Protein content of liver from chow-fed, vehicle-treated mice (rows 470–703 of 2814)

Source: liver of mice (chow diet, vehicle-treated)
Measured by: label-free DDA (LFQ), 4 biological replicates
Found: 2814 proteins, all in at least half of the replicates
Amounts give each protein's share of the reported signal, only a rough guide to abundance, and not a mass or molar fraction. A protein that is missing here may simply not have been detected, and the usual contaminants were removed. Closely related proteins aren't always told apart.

Small ribosomal subunit protein uS11 (Rps14) [P62264]: 420 ppm; Calnexin (Canx) [P35564]: 420 ppm; Alpha-tocopherol transfer protein (Ttpa) [Q8BWP5]: 410 ppm; Large ribosomal subunit protein eL19 (Rpl19) [P84099]: 410 ppm; Retinol dehydrogenase 16 (Rdh16) [O54909]: 410 ppm; Cathepsin D (Ctsd) [P18242]: 410 ppm; Cytochrome P450 2C54 (Cyp2c54) [Q6XVG2]: 410 ppm; Tubulin beta-5 chain (Tubb5) [P99024]: 410 ppm.
Small ribosomal subunit protein eS17 (Rps17) [P63276]: 400 ppm; Transaldolase (Taldo1) [Q93092]: 400 ppm; GTP:AMP phosphotransferase AK3, mitochondrial (Ak3) [Q9WTP7]: 400 ppm; Radixin (Rdx) [P26043]: 400 ppm; Oxygen-dependent coproporphyrinogen-III oxidase, mitochondrial (Cpox) [P36552]: 400 ppm; Small ribosomal subunit protein uS19 (Rps15) [P62843]: 400 ppm; ADP-ribosylation factor 3 (Arf3/Arf1/Arf2) [P61205]: 400 ppm; Complement C3 (C3) [P01027]: 400 ppm.
Sepiapterin reductase (Spr) [Q64105]: 400 ppm; Protein SEC13 homolog (Sec13) [Q9D1M0]: 400 ppm; Transmembrane protein 205 (Tmem205) [Q91XE8]: 400 ppm; Transmembrane emp24 domain-containing protein 10 (Tmed10) [Q9D1D4]: 390 ppm; Small ribosomal subunit protein uS12 (Rps23) [P62267]: 390 ppm; MICOS complex subunit Mic60 (Immt) [Q8CAQ8]: 390 ppm; Small COPII coat GTPase SAR1B (Sar1b) [Q9CQC9]: 380 ppm; Peptidyl-prolyl cis-trans isomerase FKBP2 (Fkbp2) [P45878]: 380 ppm.
NAD(P)H dehydrogenase [quinone] 1 (Nqo1) [Q64669]: 380 ppm; Actin-related protein 3 (Actr3) [Q99JY9]: 380 ppm; Dihydrolipoyllysine-residue acetyltransferase component of pyruvate dehydrogenase complex, mitochondrial (Dlat) [Q8BMF4]: 380 ppm; Protein disulfide-isomerase A4 (Pdia4) [P08003]: 380 ppm; Cytochrome b-c1 complex subunit 8 (Uqcrq) [Q9CQ69]: 380 ppm; Proteasome subunit beta type-4 (Psmb4) [P99026]: 370 ppm; 2-oxoisovalerate dehydrogenase subunit alpha, mitochondrial (Bckdha) [P50136]: 370 ppm; Aldehyde dehydrogenase X, mitochondrial (Aldh1b1) [Q9CZS1]: 370 ppm.
Apolipoprotein E (Apoe) [P08226]: 370 ppm; Persulfide dioxygenase ETHE1, mitochondrial (Ethe1) [Q9DCM0]: 370 ppm; Hydroxyacylglutathione hydrolase, mitochondrial (Hagh) [Q99KB8]: 370 ppm; Large ribosomal subunit protein uL13 (Rpl13a) [P19253]: 370 ppm; Proteasome subunit alpha type-7 (Psma7) [Q9Z2U0]: 370 ppm; Fibrinogen alpha chain (Fga) [E9PV24]: 370 ppm; Apolipoprotein A-II (Apoa2) [P09813]: 370 ppm; T-complex protein 1 subunit gamma (Cct3) [P80318]: 370 ppm.
Peroxisomal trans-2-enoyl-CoA reductase (Pecr) [Q99MZ7]: 370 ppm; Lon protease homolog, mitochondrial (Lonp1) [Q8CGK3]: 370 ppm; Carboxymethylenebutenolidase homolog (Cmbl) [Q8R1G2]: 360 ppm; Cytochrome c oxidase subunit 1 (Mtco1) [P00397]: 360 ppm; 3-mercaptopyruvate sulfurtransferase (Mpst) [Q99J99]: 360 ppm; Core histone macro-H2A.1 (Macroh2a1) [Q9QZQ8]: 360 ppm; Alanine--glyoxylate aminotransferase (Agxt) [O35423]: 360 ppm; Serum paraoxonase/arylesterase 1 (Pon1) [P52430]: 360 ppm.
Fructose-bisphosphate aldolase A (Aldoa) [P05064]: 360 ppm; Alanine--glyoxylate aminotransferase 2, mitochondrial (Agxt2) [Q3UEG6]: 350 ppm; Clathrin heavy chain 1 (Cltc) [Q68FD5]: 350 ppm; Very-long-chain 3-oxoacyl-CoA reductase (Hsd17b12) [O70503]: 350 ppm; Cytochrome P450 3A13 (Cyp3a13) [Q64464]: 350 ppm; Heme-binding protein 1 (Hebp1) [Q9R257]: 350 ppm; Unconventional myosin-Ib (Myo1b) [P46735]: 350 ppm; Proteasome subunit beta type-1 (Psmb1) [O09061]: 350 ppm.
Small ribosomal subunit protein RACK1 (Rack1) [P68040]: 350 ppm; Dolichyl-diphosphooligosaccharide--protein glycosyltransferase 48 kDa subunit (Ddost) [O54734]: 350 ppm; Sideroflexin-1 (Sfxn1) [Q99JR1]: 350 ppm; Isocitrate dehydrogenase [NAD] subunit alpha, mitochondrial (Idh3a) [Q9D6R2]: 350 ppm; NADH dehydrogenase [ubiquinone] 1 beta subcomplex subunit 10 (Ndufb10) [Q9DCS9]: 350 ppm; Ubiquitin-like modifier-activating enzyme 1 (Uba1) [Q02053]: 350 ppm; NAD(P)H-hydrate epimerase (Naxe) [Q8K4Z3]: 340 ppm; Ras-related protein Rab-1B (Rab1b) [Q9D1G1]: 340 ppm.
Translocon-associated protein subunit alpha (Ssr1) [Q9CY50]: 340 ppm; Epidermal growth factor receptor (Egfr) [Q01279]: 340 ppm; Cystathionine beta-synthase (Cbs) [Q91WT9]: 340 ppm; NADPH-dependent 3-keto-steroid reductase Hsd3b5 (Hsd3b5) [Q61694]: 340 ppm; Bifunctional purine biosynthesis protein ATIC (Atic) [Q9CWJ9]: 340 ppm; 14-3-3 protein zeta/delta (Ywhaz) [P63101]: 340 ppm; T-complex protein 1 subunit beta (Cct2) [P80314]: 340 ppm; Large ribosomal subunit protein eL28 (Rpl28) [P41105]: 330 ppm.
Large ribosomal subunit protein eL32 (Rpl32) [P62911]: 330 ppm; 1,4-alpha-glucan-branching enzyme (Gbe1) [Q9D6Y9]: 330 ppm; Small ribosomal subunit protein uS17 (Rps11) [P62281]: 330 ppm; Protein ERGIC-53 (Lman1) [Q9D0F3]: 330 ppm; Peroxisomal coenzyme A diphosphatase NUDT7 (Nudt7) [Q99P30]: 330 ppm; Protein-glutamine gamma-glutamyltransferase 2 (Tgm2) [P21981]: 330 ppm; Nuclear pore complex protein Nup50 (Nup50) [Q9JIH2]: 330 ppm, detected in 3 of 4; Cytochrome P450 7B1 (Cyp7b1) [Q60991]: 330 ppm.
Ubiquinone biosynthesis protein COQ9, mitochondrial (Coq9) [Q8K1Z0]: 330 ppm; Serine/arginine-rich splicing factor 3 (Srsf3) [P84104]: 330 ppm; Cytochrome P450 4A12A (Cyp4a12a) [Q91WL5]: 320 ppm; Protein transport protein Sec24A (Sec24a) [Q3U2P1]: 320 ppm; Small ribosomal subunit protein eS21 (Rps21) [Q9CQR2]: 320 ppm; Sodium/potassium-transporting ATPase subunit alpha-1 (Atp1a1) [Q8VDN2]: 320 ppm; 14-3-3 protein gamma (Ywhag) [P61982]: 320 ppm; Mitochondrial import inner membrane translocase subunit Tim13 (Timm13) [P62075]: 320 ppm.
Small ribosomal subunit protein eS12 (Rps12) [P63323]: 320 ppm; Sulfotransferase 1 family member D1 (Sult1d1) [Q3UZZ6]: 310 ppm; Cytochrome P450 2A5 (Cyp2a5) [P20852]: 310 ppm; Propionyl-CoA carboxylase beta chain, mitochondrial (Pccb) [Q99MN9]: 310 ppm; Choline dehydrogenase, mitochondrial (Chdh) [Q8BJ64]: 310 ppm; Vimentin (Vim) [P20152]: 310 ppm; Destrin (Dstn) [Q9R0P5]: 310 ppm; Small ribosomal subunit protein eS27-like (Rps27l) [Q6ZWY3]: 310 ppm.
BOS complex subunit NCLN (Ncln) [Q8VCM8]: 310 ppm; Mitochondrial ornithine transporter 1 (Slc25a15) [Q9WVD5]: 310 ppm; Kynureninase (Kynu) [Q9CXF0]: 310 ppm; Sulfite oxidase, mitochondrial (Suox) [Q8R086]: 300 ppm; Hydroxymethylglutaryl-CoA lyase, mitochondrial (Hmgcl) [P38060]: 300 ppm; Kynurenine/alpha-aminoadipate aminotransferase, mitochondrial (Aadat) [Q9WVM8]: 300 ppm; NADH dehydrogenase [ubiquinone] iron-sulfur protein 4, mitochondrial (Ndufs4) [Q9CXZ1]: 300 ppm; Non-selective voltage-gated ion channel VDAC3 (Vdac3) [Q60931]: 300 ppm.
Major urinary protein 20 (Mup20) [Q5FW60]: 300 ppm; Ras-related protein Rab-1A (Rab1a) [P62821]: 300 ppm; Glutamate--cysteine ligase catalytic subunit (Gclc) [P97494]: 300 ppm; Dehydrogenase/reductase SDR family member 1 (Dhrs1) [Q99L04]: 300 ppm; Elongation factor 1-delta (Eef1d) [P57776]: 300 ppm; Glutathione S-transferase A1 (Gsta1) [P13745]: 290 ppm; Mitochondrial pyruvate carrier 2 (Mpc2) [Q9D023]: 290 ppm; NADH dehydrogenase [ubiquinone] 1 beta subcomplex subunit 8, mitochondrial (Ndufb8) [Q9D6J5]: 290 ppm.
Glutamine amidotransferase-like class 1 domain-containing protein 3, mitochondrial (Gatd3) [Q9D172]: 290 ppm; Surfeit locus protein 4 (Surf4) [Q64310]: 290 ppm; Probable imidazolonepropionase (Amdhd1) [Q9DBA8]: 290 ppm; Large ribosomal subunit protein eL39 (Rpl39) [P62892]: 290 ppm; Mitochondrial carnitine/acylcarnitine carrier protein (Slc25a20) [Q9Z2Z6]: 290 ppm; Glutathione S-transferase theta-3 (Gstt3) [Q99L20]: 290 ppm; Proteasome subunit beta type-3 (Psmb3) [Q9R1P1]: 290 ppm; Nicotinamide phosphoribosyltransferase (Nampt) [Q99KQ4]: 290 ppm.
Acyl-protein thioesterase 1 (Lypla1) [P97823]: 280 ppm; Flavin-containing monooxygenase 1 (Fmo1) [P50285]: 280 ppm; Prostaglandin E synthase 3 (Ptges3) [Q9R0Q7]: 280 ppm; Acyl-coenzyme A thioesterase 1 (Acot1) [O55137]: 280 ppm; Plasminogen (Plg) [P20918]: 280 ppm; Proteasome subunit alpha type-5 (Psma5) [Q9Z2U1]: 280 ppm; Dihydropyrimidine dehydrogenase [NADP(+)] (Dpyd) [Q8CHR6]: 280 ppm; Proteasome activator complex subunit 1 (Psme1) [P97371]: 280 ppm.
Nucleophosmin (Npm1) [Q61937]: 280 ppm; Serine/threonine-protein phosphatase 2A 65 kDa regulatory subunit A alpha isoform (Ppp2r1a) [Q76MZ3]: 280 ppm; Mitochondrial pyruvate carrier 1 (Mpc1) [P63030]: 280 ppm; Very-long-chain (3R)-3-hydroxyacyl-CoA dehydratase 3 (Hacd3) [Q8K2C9]: 280 ppm; Trans-1,2-dihydrobenzene-1,2-diol dehydrogenase (Dhdh) [Q9DBB8]: 280 ppm; Delta(3,5)-Delta(2,4)-dienoyl-CoA isomerase, mitochondrial (Ech1) [O35459]: 280 ppm; Succinate-semialdehyde dehydrogenase, mitochondrial (Aldh5a1) [Q8BWF0]: 280 ppm; Glycine dehydrogenase (decarboxylating), mitochondrial (Gldc) [Q91W43]: 280 ppm.
NADH dehydrogenase [ubiquinone] iron-sulfur protein 2, mitochondrial (Ndufs2) [Q91WD5]: 280 ppm; Protein DDI1 homolog 2 (Ddi2) [A2ADY9]: 270 ppm; Tropomyosin alpha-1 chain (Tpm1) [P58771]: 270 ppm; Peroxisomal carnitine O-octanoyltransferase (Crot) [Q9DC50]: 270 ppm; Mitochondrial-processing peptidase subunit alpha (Pmpca) [Q9DC61]: 270 ppm; Metalloreductase STEAP4 (Steap4) [Q923B6]: 270 ppm; Ubiquitin-conjugating enzyme E2 N (Ube2n) [P61089]: 270 ppm; ATP-dependent RNA helicase DDX3X (Ddx3x/D1Pas1) [Q62167]: 270 ppm.
Nucleolin (Ncl) [P09405]: 270 ppm; AP-2 complex subunit beta (Ap2b1) [Q9DBG3]: 270 ppm; Fibrinogen beta chain (Fgb) [Q8K0E8]: 270 ppm; Thyroid hormone-inducible hepatic protein (Thrsp) [Q62264]: 270 ppm; Ester hydrolase C11orf54 homolog (Q91V76): 270 ppm; NAD(P) transhydrogenase, mitochondrial (Nnt) [Q61941]: 260 ppm; Enoyl-CoA delta isomerase 2 (Eci2) [Q9WUR2]: 260 ppm; Atypical kinase COQ8A, mitochondrial (Coq8a) [Q60936]: 260 ppm.
Endoribonuclease LACTB2 (Lactb2) [Q99KR3]: 260 ppm; NADH dehydrogenase [ubiquinone] 1 beta subcomplex subunit 9 (Ndufb9) [Q9CQJ8]: 260 ppm; Tetratricopeptide repeat protein 36 (Ttc36) [Q8VBW8]: 260 ppm; Alpha-2-HS-glycoprotein (Ahsg) [P29699]: 260 ppm; Glutathione reductase, mitochondrial (Gsr) [P47791]: 260 ppm; Tripeptidyl-peptidase 1 (Tpp1) [O89023]: 260 ppm; Mitochondrial dicarboxylate carrier (Slc25a10) [Q9QZD8]: 260 ppm; GTP cyclohydrolase 1 feedback regulatory protein (Gchfr) [P99025]: 260 ppm.
Xanthine dehydrogenase/oxidase (Xdh) [Q00519]: 260 ppm; Spliceosome RNA helicase Ddx39b (Ddx39b) [Q9Z1N5]: 260 ppm; Cytochrome P450 2J5 (Cyp2j5) [O54749]: 260 ppm; Peptidyl-tRNA hydrolase 2, mitochondrial (Ptrh2) [Q8R2Y8]: 260 ppm; Ubiquitin-conjugating enzyme E2 L3 (Ube2l3) [P68037]: 260 ppm; Lysosomal acid lipase/cholesteryl ester hydrolase (Lipa) [Q9Z0M5]: 260 ppm; Cystatin-B (Cstb) [Q62426]: 260 ppm; Regulator of microtubule dynamics protein 3 (Rmdn3) [Q3UJU9]: 260 ppm.
Isoleucine--tRNA ligase, mitochondrial (Iars2) [Q8BIJ6]: 260 ppm; 26S proteasome regulatory subunit 10B (Psmc6) [P62334]: 260 ppm; Mitochondrial fission regulator 1-like (Mtfr1l) [Q9CWE0]: 260 ppm; General vesicular transport factor p115 (Uso1) [Q9Z1Z0]: 250 ppm; Cytochrome P450 2C40 (Cyp2c40) [P56657]: 250 ppm; T-complex protein 1 subunit epsilon (Cct5) [P80316]: 250 ppm; 2-amino-3-ketobutyrate coenzyme A ligase, mitochondrial (Gcat) [O88986]: 250 ppm; Propionyl-CoA carboxylase alpha chain, mitochondrial (Pcca) [Q91ZA3]: 250 ppm.
Heterogeneous nuclear ribonucleoprotein F (Hnrnpf) [Q9Z2X1]: 250 ppm; Regulator of microtubule dynamics protein 2 (Rmdn2) [Q8BSE0]: 250 ppm; Alpha-1-acid glycoprotein 1 (Orm1) [Q60590]: 250 ppm; Proteasome subunit alpha type-6 (Psma6) [Q9QUM9]: 250 ppm; Rho GDP-dissociation inhibitor 1 (Arhgdia) [Q99PT1]: 250 ppm; Coatomer subunit delta (Arcn1) [Q5XJY5]: 250 ppm; Myosin regulatory light chain 12B (Myl12b) [Q3THE2]: 250 ppm; Delta-aminolevulinic acid dehydratase (Alad) [P10518]: 250 ppm.
Lysosome membrane protein 2 (Scarb2) [O35114]: 250 ppm; B-cell receptor-associated protein 31 (Bcap31) [Q61335]: 250 ppm; RNA-splicing ligase RtcB homolog (Rtcb) [Q99LF4]: 250 ppm; Ribosome-binding protein 1 (Rrbp1) [Q99PL5]: 250 ppm; Methylmalonyl-CoA epimerase, mitochondrial (Mcee) [Q9D1I5]: 250 ppm; Ubiquitin-like domain-containing CTD phosphatase 1 (Ublcp1) [Q8BGR9]: 250 ppm, detected in 3 of 4; Pleckstrin homology domain-containing family O member 1 (Plekho1) [Q9JIY0]: 250 ppm, detected in 3 of 4; Prothymosin alpha (Ptma) [P26350]: 250 ppm.
Mitochondrial import receptor subunit TOM5 homolog (Tomm5) [B1AXP6]: 250 ppm; Hydroxyacid-oxoacid transhydrogenase, mitochondrial (Adhfe1) [Q8R0N6]: 250 ppm; Serine beta-lactamase-like protein LACTB, mitochondrial (Lactb) [Q9EP89]: 250 ppm; Cysteine-rich protein 2 (Crip2) [Q9DCT8]: 250 ppm; Vesicle-associated membrane protein-associated protein A (Vapa) [Q9WV55]: 240 ppm; Acyl-CoA dehydrogenase family member 10 (Acad10) [Q8K370]: 240 ppm; Bile salt export pump (Abcb11) [Q9QY30]: 240 ppm; 2-oxoadipate dehydrogenase complex component E1 (Dhtkd1) [A2ATU0]: 240 ppm.
Thioredoxin, mitochondrial (Txn2) [P97493]: 240 ppm, detected in 3 of 4; Threonine synthase-like 2 (Thnsl2) [Q80W22]: 240 ppm; Plastin-3 (Pls3) [Q99K51]: 240 ppm; Cytochrome P450 2C44 (Cyp2c23) [E9Q5K4]: 240 ppm; Ras-related protein Rab-6A (Rab6a/Rab6b) [P35279]: 240 ppm; Glucokinase regulatory protein (Gckr) [Q91X44]: 240 ppm; Major urinary protein 17 (Mup17) [B5X0G2]: 240 ppm; SERPINE1 mRNA-binding protein 1 (Serbp1) [Q9CY58]: 240 ppm.
Galectin-9 (Lgals9) [O08573]: 240 ppm; Non-selective voltage-gated ion channel VDAC2 (Vdac2) [Q60930]: 240 ppm; Inorganic pyrophosphatase 2, mitochondrial (Ppa2) [Q91VM9]: 240 ppm; Tropomyosin alpha-3 chain (Tpm3) [P21107]: 240 ppm; Cytochrome b-c1 complex subunit 9 (Uqcr10) [Q8R1I1]: 240 ppm; Probable D-lactate dehydrogenase, mitochondrial (Ldhd) [Q7TNG8]: 240 ppm; Heterogeneous nuclear ribonucleoprotein L (Hnrnpl) [Q8R081]: 240 ppm; Carnitine O-palmitoyltransferase 1, liver isoform (Cpt1a) [P97742]: 240 ppm.
Transcription factor BTF3 (Btf3) [Q64152]: 240 ppm; Glutathione S-transferase theta-2 (Gstt2) [Q61133]: 230 ppm; SRA stem-loop-interacting RNA-binding protein, mitochondrial (Slirp) [Q9D8T7]: 230 ppm; Neutral alpha-glucosidase AB (Ganab) [Q8BHN3]: 230 ppm; Prolyl endopeptidase (Prep) [Q9QUR6]: 230 ppm; Protein transport protein Sec23A (Sec23a) [Q01405]: 230 ppm; Pyridoxine-5'-phosphate oxidase (Pnpo) [Q91XF0]: 230 ppm; Atlastin-3 (Atl3) [Q91YH5]: 230 ppm.
Glutathione S-transferase omega-1 (Gsto1) [O09131]: 230 ppm; GDH/6PGL endoplasmic bifunctional protein (H6pd) [Q8CFX1]: 230 ppm; Hepatic sodium/bile acid cotransporter (Slc10a1) [O08705]: 230 ppm; Alpha-1-antitrypsin 1-2 (Serpina1b) [P22599]: 230 ppm; Aldo-keto reductase family 1 member B7 (Akr1b7) [P21300]: 230 ppm; Lysosomal protective protein (Ctsa) [P16675]: 230 ppm; Pyrethroid hydrolase Ces2a (Ces2a) [Q8QZR3]: 230 ppm; Dehydrogenase/reductase SDR family member 4 (Dhrs4) [Q99LB2]: 230 ppm.
Acylcarnitine hydrolase (Ces2c) [Q91WG0]: 230 ppm; Tetratricopeptide repeat protein 38 (Ttc38) [A3KMP2]: 230 ppm.